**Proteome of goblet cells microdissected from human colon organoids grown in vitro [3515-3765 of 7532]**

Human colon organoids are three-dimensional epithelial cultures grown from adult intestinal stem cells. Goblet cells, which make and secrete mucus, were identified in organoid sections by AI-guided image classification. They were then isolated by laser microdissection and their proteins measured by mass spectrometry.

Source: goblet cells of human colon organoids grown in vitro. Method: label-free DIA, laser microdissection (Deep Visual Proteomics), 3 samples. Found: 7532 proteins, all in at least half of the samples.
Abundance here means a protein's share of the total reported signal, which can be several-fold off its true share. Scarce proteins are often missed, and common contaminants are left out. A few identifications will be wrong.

| gene | accession | description | amount (ppm) | detected in |
| --- | --- | --- | --- | --- |
| OSBPL9 | Q96SU4 | Oxysterol-binding protein-related protein 9 | 30 | 3/3 |
| MPC2 | O95563 | Mitochondrial pyruvate carrier 2 | 30 | 3/3 |
| GPR107 | Q5VW38 | Protein GPR107 | 30 | 3/3 |
| EPB41L4B | Q9H329 | Band 4.1-like protein 4B | 30 | 3/3 |
| CASP1 | P29466 | Caspase-1 | 30 | 3/3 |
| UBE2G2 | P60604 | Ubiquitin-conjugating enzyme E2 G2 | 30 | 3/3 |
| NELFCD | Q8IXH7 | Negative elongation factor C/D | 30 | 3/3 |
| NOL4L | Q96MY1 | Nucleolar protein 4-like | 30 | 3/3 |
| SCRN2 | Q96FV2 | Secernin-2 | 30 | 3/3 |
| AGO2 | Q9UKV8 | Protein argonaute-2 | 30 | 3/3 |
| IHH | Q14623 | Indian hedgehog protein | 30 | 3/3 |
| CCDC43 | Q96MW1 | Coiled-coil domain-containing protein 43 | 30 | 3/3 |
| CTSS | P25774 | Cathepsin S | 30 | 3/3 |
| COBLL1 | Q53SF7 | Cordon-bleu protein-like 1 | 29 | 3/3 |
| GSKIP | Q9P0R6 | GSK3B-interacting protein | 29 | 3/3 |
| DMD | P11532 | Dystrophin | 29 | 3/3 |
| PURA | Q00577 | Transcriptional activator protein Pur-alpha | 29 | 3/3 |
| SPECC1 | Q5M775 | Cytospin-B | 29 | 3/3 |
| HBS1L | Q9Y450 | HBS1-like protein | 29 | 3/3 |
| ARHGAP26 | Q9UNA1 | Rho GTPase-activating protein 26 | 29 | 3/3 |
| CUX1 | Q13948 | Protein CASP | 29 | 3/3 |
| A2ML1 | A8K2U0 | Alpha-2-macroglobulin-like protein 1 | 29 | 3/3 |
| SRP19 | P09132 | Signal recognition particle 19 kDa protein | 29 | 3/3 |
| GABARAPL2 | P60520 | Gamma-aminobutyric acid receptor-associated protein-like 2 | 29 | 3/3 |
| MTOR | P42345 | Serine/threonine-protein kinase mTOR | 29 | 3/3 |
| CTCF | P49711 | Transcriptional repressor CTCF | 29 | 3/3 |
| GTF2E1 | P29083 | General transcription factor IIE subunit 1 | 29 | 3/3 |
| TAPBPL | Q9BX59 | Tapasin-related protein | 29 | 3/3 |
| HLA-DQB1 | P01920 | HLA class II histocompatibility antigen, DQ beta 1 chain | 29 | 3/3 |
| DCAF13 | Q9NV06 | DDB1- and CUL4-associated factor 13 | 29 | 3/3 |
| ZFPL1 | O95159 | Zinc finger protein-like 1 | 29 | 3/3 |
| PIGT | Q969N2 | GPI-anchor transamidase component PIGT | 29 | 3/3 |
| TUBGCP3 | Q96CW5 | Gamma-tubulin complex component 3 | 29 | 3/3 |
| LACTB | P83111 | Serine beta-lactamase-like protein LACTB, mitochondrial | 29 | 3/3 |
| RHPN2 | Q8IUC4 | Rhophilin-2 | 29 | 3/3 |
| CNPY3 | Q9BT09 | Protein canopy homolog 3 | 29 | 3/3 |
| TOM1L1 | O75674 | TOM1-like protein 1 | 29 | 3/3 |
| LIG1 | P18858 | DNA ligase 1 | 29 | 3/3 |
| SVIL | O95425 | Supervillin | 29 | 3/3 |
| TBL3 | Q12788 | Transducin beta-like protein 3 | 29 | 3/3 |
| KGD4 | P82909 | Alpha-ketoglutarate dehydrogenase component 4 | 29 | 3/3 |
| PTRHD1 | Q6GMV3 | Putative peptidyl-tRNA hydrolase PTRHD1 | 29 | 3/3 |
| ITGA9 | Q13797 | Integrin alpha-9 | 29 | 3/3 |
| NEURL4 | Q96JN8 | Neuralized-like protein 4 | 29 | 2/3 |
| TOR1AIP2 | Q8NFQ8 | Torsin-1A-interacting protein 2 | 29 | 3/3 |
| TBC1D22A | Q8WUA7 | TBC1 domain family member 22A | 29 | 3/3 |
| MTIF2 | P46199 | Translation initiation factor IF-2, mitochondrial | 29 | 3/3 |
| HGD | Q93099 | Homogentisate 1,2-dioxygenase | 29 | 3/3 |
| LGMN | Q99538 | Legumain | 29 | 3/3 |
| CEACAM1 | P13688 | Cell adhesion molecule CEACAM1 | 29 | 3/3 |
| NEU2 | Q9Y3R4 | Sialidase-2 | 29 | 3/3 |
| DDX56 | Q9NY93 | Probable ATP-dependent RNA helicase DDX56 | 29 | 3/3 |
| QNG1 | Q5T6V5 | Queuosine 5'-phosphate N-glycosylase/hydrolase | 29 | 3/3 |
| TBC1D23 | Q9NUY8 | TBC1 domain family member 23 | 29 | 3/3 |
| TMEM192 | Q8IY95 | Transmembrane protein 192 | 29 | 3/3 |
| EARS2 | Q5JPH6 | Nondiscriminating glutamyl-tRNA synthetase EARS2, mitochondrial | 29 | 3/3 |
| XPO5 | Q9HAV4 | Exportin-5 | 29 | 3/3 |
| RAB20 | Q9NX57 | Ras-related protein Rab-20 | 29 | 3/3 |
| MRPS11 | P82912 | Small ribosomal subunit protein uS11m | 29 | 3/3 |
| USP47 | Q96K76 | Ubiquitin carboxyl-terminal hydrolase 47 | 29 | 3/3 |
| ANO10 | Q9NW15 | Anoctamin-10 | 29 | 3/3 |
| PRX | Q9BXM0 | Periaxin | 29 | 3/3 |
| CLPTM1 | O96005 | Putative lipid scramblase CLPTM1 | 29 | 3/3 |
| ANPEP | P15144 | Aminopeptidase N | 29 | 3/3 |
| ATG4B | Q9Y4P1 | Cysteine protease ATG4B | 29 | 3/3 |
| KIF1C | O43896 | Kinesin-like protein KIF1C | 29 | 3/3 |
| PRPSAP1 | Q14558 | Phosphoribosyl pyrophosphate synthase-associated protein 1 | 29 | 3/3 |
| ECI2 | O75521 | Enoyl-CoA delta isomerase 2 | 29 | 3/3 |
| GGT1 | P19440 | Glutathione hydrolase 1 proenzyme | 29 | 3/3 |
| CYP4F2 | P78329 | Cytochrome P450 4F2 | 29 | 3/3 |
| DCAKD | Q8WVC6 | Dephospho-CoA kinase domain-containing protein | 29 | 3/3 |
| GAL3ST2 | Q9H3Q3 | Galactose-3-O-sulfotransferase 2 | 29 | 3/3 |
| PSTPIP2 | Q9H939 | Proline-serine-threonine phosphatase-interacting protein 2 | 29 | 3/3 |
| HEXIM1 | O94992 | Protein HEXIM1 | 29 | 3/3 |
| TRIP11 | Q15643 | Thyroid receptor-interacting protein 11 | 29 | 3/3 |
| SMAD2 | Q15796 | Mothers against decapentaplegic homolog 2 | 29 | 3/3 |
| TFB2M | Q9H5Q4 | Dimethyladenosine transferase 2, mitochondrial | 29 | 3/3 |
| CNNM3 | Q8NE01 | Metal transporter CNNM3 | 29 | 3/3 |
| LANCL2 | Q9NS86 | LanC-like protein 2 | 29 | 3/3 |
| SPATS2L | Q9NUQ6 | SPATS2-like protein | 29 | 3/3 |
| TMEM126A | Q9H061 | Transmembrane protein 126A | 29 | 3/3 |
| IMP3 | Q9NV31 | U3 small nucleolar ribonucleoprotein protein IMP3 | 29 | 3/3 |
| CADPS | Q9ULU8 | Calcium-dependent secretion activator 1 | 29 | 3/3 |
| TRIP4 | Q15650 | Activating signal cointegrator 1 | 29 | 3/3 |
| PHYKPL | Q8IUZ5 | 5-phosphohydroxy-L-lysine phospho-lyase | 29 | 3/3 |
| RIC1 | Q4ADV7 | Guanine nucleotide exchange factor subunit RIC1 | 29 | 3/3 |
| RABL3 | Q5HYI8 | Rab-like protein 3 | 29 | 3/3 |
| NOL11 | Q9H8H0 | Nucleolar protein 11 | 29 | 3/3 |
| AGA | P20933 | N(4)-(beta-N-acetylglucosaminyl)-L-asparaginase | 29 | 3/3 |
| ANKFY1 | Q9P2R3 | Rabankyrin-5 | 29 | 3/3 |
| PYCR3 | Q53H96 | Pyrroline-5-carboxylate reductase 3 | 29 | 3/3 |
| LARP4 | Q71RC2 | La-related protein 4 | 29 | 3/3 |
| ARL3 | P36405 | ADP-ribosylation factor-like protein 3 | 29 | 3/3 |
| PHAX | Q9H814 | Phosphorylated adapter RNA export protein | 29 | 3/3 |
| PICK1 | Q9NRD5 | PRKCA-binding protein | 29 | 3/3 |
| PBLD | P30039 | Phenazine biosynthesis-like domain-containing protein | 29 | 3/3 |
| DRG2 | P55039 | Developmentally-regulated GTP-binding protein 2 | 29 | 3/3 |
| ITPR2 | Q14571 | Inositol 1,4,5-trisphosphate-gated calcium channel ITPR2 | 29 | 3/3 |
| MME | P08473 | Neprilysin | 28 | 3/3 |
| NECAP1 | Q8NC96 | Adaptin ear-binding coat-associated protein 1 | 28 | 3/3 |
| ATP6V1D | Q9Y5K8 | V-type proton ATPase subunit D | 28 | 3/3 |
| PRKAR1A | P10644 | cAMP-dependent protein kinase type I-alpha regulatory subunit | 28 | 3/3 |
| GTF3C3 | Q9Y5Q9 | General transcription factor 3C polypeptide 3 | 28 | 3/3 |
| PDSS2 | Q86YH6 | All trans-polyprenyl-diphosphate synthase PDSS2 | 28 | 3/3 |
| MRPL21 | Q7Z2W9 | Large ribosomal subunit protein bL21m | 28 | 3/3 |
| MRPL27 | Q9P0M9 | Large ribosomal subunit protein bL27m | 28 | 3/3 |
| DNTTIP2 | Q5QJE6 | Deoxynucleotidyltransferase terminal-interacting protein 2 | 28 | 3/3 |
| SPAG7 | O75391 | Sperm-associated antigen 7 | 28 | 3/3 |
| TMED3 | Q9Y3Q3 | Transmembrane emp24 domain-containing protein 3 | 28 | 3/3 |
| B4GALT3 | O60512 | Beta-1,4-galactosyltransferase 3 | 28 | 3/3 |
| IAH1 | Q2TAA2 | Isoamyl acetate-hydrolyzing esterase 1 homolog | 28 | 3/3 |
| HOXB9 | P17482 | Homeobox protein Hox-B9 | 28 | 3/3 |
| S100A8 | P05109 | Protein S100-A8 | 28 | 3/3 |
| MRPL14 | Q6P1L8 | Large ribosomal subunit protein uL14m | 28 | 3/3 |
| SZRD1 | Q7Z422 | SUZ RNA-binding domain-containing | 28 | 3/3 |
| NOXO1 | Q8NFA2 | NADPH oxidase organizer 1 | 28 | 3/3 |
| MVB12A | Q96EY5 | Multivesicular body subunit 12A | 28 | 3/3 |
| RBM7 | Q9Y580 | RNA-binding protein 7 | 28 | 3/3 |
| AK6 | Q9Y3D8 | Adenylate kinase isoenzyme 6 | 28 | 3/3 |
| CHD2 | O14647 | Chromodomain-helicase-DNA-binding protein 2 | 28 | 3/3 |
| GOLPH3 | Q9H4A6 | Golgi phosphoprotein 3 | 28 | 3/3 |
| DDX41 | Q9UJV9 | Probable ATP-dependent RNA helicase DDX41 | 28 | 3/3 |
| RO60 | P10155 | RNA-binding protein RO60 | 28 | 3/3 |
| VPS52 | Q8N1B4 | Vacuolar protein sorting-associated protein 52 homolog | 28 | 3/3 |
| GRB7 | Q14451 | Growth factor receptor-bound protein 7 | 28 | 3/3 |
| METTL3 | Q86U44 | N(6)-adenosine-methyltransferase catalytic subunit METTL3 | 28 | 3/3 |
| LCK | P06239 | Tyrosine-protein kinase Lck | 28 | 3/3 |
| CSNK1G3 | Q9Y6M4 | Casein kinase I isoform gamma-3 | 28 | 3/3 |
| TNFAIP2 | Q03169 | Tumor necrosis factor alpha-induced protein 2 | 28 | 2/3 |
| HGH1 | Q9BTY7 | Protein HGH1 homolog | 28 | 3/3 |
| PYGM | P11217 | Glycogen phosphorylase, muscle form | 28 | 3/3 |
| HPGD | P15428 | 15-hydroxyprostaglandin dehydrogenase [NAD(+)] | 28 | 2/3 |
| UBE2Z | Q9H832 | Ubiquitin-conjugating enzyme E2 Z | 28 | 3/3 |
| PAAF1 | Q9BRP4 | Proteasomal ATPase-associated factor 1 | 28 | 3/3 |
| SEH1L | Q96EE3 | Nucleoporin SEH1 | 28 | 3/3 |
| FRMPD3 | Q5JV73 | FERM and PDZ domain-containing protein 3 | 28 | 3/3 |
| GGA2 | Q9UJY4 | ADP-ribosylation factor-binding protein GGA2 | 28 | 3/3 |
| TIMM50 | Q3ZCQ8 | Mitochondrial import inner membrane translocase subunit TIM50 | 28 | 3/3 |
| TNRC18 | O15417 | Trinucleotide repeat-containing gene 18 protein | 28 | 3/3 |
| CYTH1 | Q15438 | Cytohesin-1 | 28 | 3/3 |
| PRXL2B | Q8TBF2 | Prostamide/prostaglandin F synthase | 28 | 3/3 |
| TAMM41 | Q96BW9 | Phosphatidate cytidylyltransferase, mitochondrial | 28 | 3/3 |
| DVL1/DVL1P1 | O14640 | Segment polarity protein dishevelled homolog DVL-1 | 28 | 3/3 |
| PCIF1 | Q9H4Z3 | mRNA (2'-O-methyladenosine-N(6)-)-methyltransferase | 28 | 3/3 |
| ASPSCR1 | Q9BZE9 | Tether containing UBX domain for GLUT4 | 28 | 3/3 |
| FUCA1 | P04066 | Tissue alpha-L-fucosidase | 28 | 3/3 |
| ZNF185 | O15231 | Zinc finger protein 185 | 28 | 3/3 |
| FBXL12 | Q9NXK8 | F-box/LRR-repeat protein 12 | 28 | 3/3 |
| POLE3 | Q9NRF9 | DNA polymerase epsilon subunit 3 | 28 | 3/3 |
| NT5E | P21589 | 5'-nucleotidase | 28 | 3/3 |
| CFAP20 | Q9Y6A4 | Cilia- and flagella-associated protein 20 | 28 | 3/3 |
| NIF3L1 | Q9GZT8 | NIF3-like protein 1 | 28 | 3/3 |
| PPM1B | O75688 | Protein phosphatase 1B | 28 | 3/3 |
| PARS2 | Q7L3T8 | Probable proline--tRNA ligase, mitochondrial | 28 | 3/3 |
| NAT1 | P18440 | Arylamine N-acetyltransferase 1 | 28 | 3/3 |
| SDCBP2 | Q9H190 | Syntenin-2 | 28 | 3/3 |
| ARFGEF2 | Q9Y6D5 | Brefeldin A-inhibited guanine nucleotide-exchange protein 2 | 28 | 3/3 |
| WDR48 | Q8TAF3 | WD repeat-containing protein 48 | 28 | 3/3 |
| DPP4 | P27487 | Dipeptidyl peptidase 4 | 28 | 3/3 |
| MBP | P02686 | Myelin basic protein | 28 | 3/3 |
| DERPC | P0CG12 | Decreased expression in renal and prostate cancer protein | 28 | 3/3 |
| MYEF2 | Q9P2K5 | Myelin expression factor 2 | 28 | 3/3 |
| HDAC6 | Q9UBN7 | Protein deacetylase HDAC6 | 28 | 3/3 |
| NUDT8 | Q8WV74 | Mitochondrial coenzyme A diphosphatase NUDT8 | 28 | 3/3 |
| INTS3 | Q68E01 | Integrator complex subunit 3 | 28 | 3/3 |
| LSG1 | Q9H089 | Large subunit GTPase 1 homolog | 28 | 3/3 |
| MMGT1 | Q8N4V1 | ER membrane protein complex subunit 5 | 28 | 3/3 |
| TSSC4 | Q9Y5U2 | U5 small nuclear ribonucleoprotein TSSC4 | 28 | 3/3 |
| ARHGEF12 | Q9NZN5 | Rho guanine nucleotide exchange factor 12 | 28 | 3/3 |
| ACOX3 | O15254 | Peroxisomal acyl-coenzyme A oxidase 3 | 28 | 3/3 |
| ECHDC3 | Q96DC8 | Enoyl-CoA hydratase domain-containing protein 3, mitochondrial | 28 | 3/3 |
| CLYBL | Q8N0X4 | Citramalyl-CoA lyase, mitochondrial | 28 | 3/3 |
| ITGB5 | P18084 | Integrin beta-5 | 28 | 3/3 |
| NOP9 | Q86U38 | Nucleolar protein 9 | 27 | 3/3 |
| SERPINE2 | P07093 | Glia-derived nexin | 27 | 3/3 |
| TFB1M | Q8WVM0 | Dimethyladenosine transferase 1, mitochondrial | 27 | 3/3 |
| PLCD3 | Q8N3E9 | 1-phosphatidylinositol 4,5-bisphosphate phosphodiesterase delta-3 | 27 | 3/3 |
| DIDO1 | Q9BTC0 | Death-inducer obliterator 1 | 27 | 3/3 |
| DHRS7B | Q6IAN0 | Dehydrogenase/reductase SDR family member 7B | 27 | 3/3 |
| FAT1 | Q14517 | Protocadherin Fat 1 | 27 | 3/3 |
| BSCL2 | Q96G97 | Seipin | 27 | 3/3 |
| GUF1 | Q8N442 | Translation factor GUF1, mitochondrial | 27 | 3/3 |
| SNX15 | Q9NRS6 | Sorting nexin-15 | 27 | 3/3 |
| ABCB10 | Q9NRK6 | ATP-binding cassette sub-family B member 10, mitochondrial | 27 | 3/3 |
| ATP2C1 | P98194 | Calcium-transporting ATPase type 2C member 1 | 27 | 3/3 |
| FHIP2A | Q5W0V3 | FHF complex subunit HOOK interacting protein 2A | 27 | 3/3 |
| STX6 | O43752 | Syntaxin-6 | 27 | 3/3 |
| BCAR1 | P56945 | Breast cancer anti-estrogen resistance protein 1 | 27 | 3/3 |
| AFTPH | Q6ULP2 | Aftiphilin | 27 | 3/3 |
| ALAS1 | P13196 | 5-aminolevulinate synthase, non-specific, mitochondrial | 27 | 3/3 |
| INTS6L | Q5JSJ4 | Integrator complex subunit 6-like | 27 | 3/3 |
| SH3YL1 | Q96HL8 | SH3 domain-containing YSC84-like protein 1 | 27 | 3/3 |
| PELO | Q9BRX2 | Protein pelota homolog | 27 | 3/3 |
| KRT7 | P08729 | Keratin, type II cytoskeletal 7 | 27 | 3/3 |
| HEATR3 | Q7Z4Q2 | HEAT repeat-containing protein 3 | 27 | 3/3 |
| PURB | Q96QR8 | Transcriptional regulator protein Pur-beta | 27 | 3/3 |
| ABAT | P80404 | 4-aminobutyrate aminotransferase, mitochondrial | 27 | 3/3 |
| PUDP | Q08623 | Pseudouridine-5'-phosphatase | 27 | 3/3 |
| CWF19L1 | Q69YN2 | CWF19-like protein 1 | 27 | 3/3 |
| PRPH | P41219 | Peripherin | 27 | 3/3 |
| PIK3R1 | P27986 | Phosphatidylinositol 3-kinase regulatory subunit alpha | 27 | 3/3 |
| PPP1R3G | B7ZBB8 | Protein phosphatase 1 regulatory subunit 3G | 27 | 3/3 |
| WASHC5 | Q12768 | WASH complex subunit 5 | 27 | 3/3 |
| TXNRD2 | Q9NNW7 | Thioredoxin reductase 2, mitochondrial | 27 | 3/3 |
| TRIM46 | Q7Z4K8 | Tripartite motif-containing protein 46 | 27 | 2/3 |
| MTCH1 | Q9NZJ7 | Mitochondrial carrier homolog 1 | 27 | 3/3 |
| WDR13 | Q9H1Z4 | WD repeat-containing protein 13 | 27 | 3/3 |
| NUDT6 | P53370 | Nucleoside diphosphate-linked moiety X motif 6 | 27 | 3/3 |
| N4BP2L2 | Q92802 | NEDD4-binding protein 2-like 2 | 27 | 3/3 |
| INPPL1 | O15357 | Phosphatidylinositol 3,4,5-trisphosphate 5-phosphatase 2 | 27 | 3/3 |
| USE1 | Q9NZ43 | Vesicle transport protein USE1 | 27 | 3/3 |
| PTGS1 | P23219 | Prostaglandin G/H synthase 1 | 27 | 2/3 |
| CA6 | P23280 | Carbonic anhydrase 6 | 27 | 3/3 |
| DNAAF10 | Q96MX6 | Dynein axonemal assembly factor 10 | 27 | 3/3 |
| HS1BP3 | Q53T59 | HCLS1-binding protein 3 | 27 | 3/3 |
| RRAS2 | P62070 | Ras-related protein R-Ras2 | 27 | 3/3 |
| ATP9A | O75110 | Probable phospholipid-transporting ATPase IIA | 27 | 3/3 |
| DPH5 | Q9H2P9 | Diphthine methyl ester synthase | 27 | 3/3 |
| VCPIP1 | Q96JH7 | Deubiquitinating protein VCPIP1 | 27 | 3/3 |
| ARL8A | Q96BM9 | ADP-ribosylation factor-like protein 8A | 27 | 3/3 |
| TXNIP | Q9H3M7 | Thioredoxin-interacting protein | 27 | 3/3 |
| NAA20 | P61599 | N-alpha-acetyltransferase 20 | 27 | 3/3 |
| CHMP7 | Q8WUX9 | Charged multivesicular body protein 7 | 27 | 3/3 |
| TCF25 | Q9BQ70 | Ribosome quality control complex subunit TCF25 | 27 | 3/3 |
| CDK6 | Q00534 | Cyclin-dependent kinase 6 | 27 | 3/3 |
| STRN4 | Q9NRL3 | Striatin-4 | 27 | 3/3 |
| MGAT2 | Q10469 | Alpha-1,6-mannosyl-glycoprotein 2-beta-N-acetylglucosaminyltransferase | 27 | 3/3 |
| LIMS1 | P48059 | LIM and senescent cell antigen-like-containing domain protein 1 | 27 | 3/3 |
| MPHOSPH6 | Q99547 | M-phase phosphoprotein 6 | 27 | 3/3 |
| POLR3A | O14802 | DNA-directed RNA polymerase III subunit RPC1 | 27 | 3/3 |
| FXR2 | P51116 | RNA-binding protein FXR2 | 27 | 3/3 |
| CEP44 | Q9C0F1 | Centrosomal protein of 44 kDa | 27 | 3/3 |
| NAA35 | Q5VZE5 | N-alpha-acetyltransferase 35, NatC auxiliary subunit | 27 | 3/3 |
| MCRIP1 | C9JLW8 | Mapk-regulated corepressor-interacting protein 1 | 27 | 3/3 |
| HAX1 | O00165 | HCLS1-associated protein X-1 | 27 | 3/3 |
| EXOSC9 | Q06265 | Exosome complex component RRP45 | 27 | 3/3 |
| FAM91A1 | Q658Y4 | Protein FAM91A1 | 27 | 3/3 |
| DUXB | A0A1W2PPF3 | Double homeobox protein B | 27 | 3/3 |
| ARHGEF18 | Q6ZSZ5 | Rho guanine nucleotide exchange factor 18 | 27 | 3/3 |
| NSUN4 | Q96CB9 | 5-cytosine rRNA methyltransferase NSUN4 | 27 | 3/3 |
| SLC6A8 | P48029 | Sodium- and chloride-dependent creatine transporter 1 | 27 | 3/3 |
| MRM1 | Q6IN84 | rRNA methyltransferase 1, mitochondrial | 26 | 3/3 |
| TNIK | Q9UKE5 | TRAF2 and NCK-interacting protein kinase | 26 | 3/3 |
| POP1 | Q99575 | Ribonucleases P/MRP protein subunit POP1 | 26 | 3/3 |
| ABI2 | Q9NYB9 | Abl interactor 2 | 26 | 3/3 |
| PHKG2 | P15735 | Phosphorylase b kinase gamma catalytic chain, liver/testis isoform | 26 | 3/3 |
| ATP11A | P98196 | Phospholipid-transporting ATPase IH | 26 | 2/3 |
| GPT | P24298 | Alanine aminotransferase 1 | 26 | 3/3 |
| S100A2 | P29034 | Protein S100-A2 | 26 | 3/3 |
| PACS1 | Q6VY07 | Phosphofurin acidic cluster sorting protein 1 | 26 | 3/3 |
| CAMLG | P49069 | Guided entry of tail-anchored proteins factor CAMLG | 26 | 3/3 |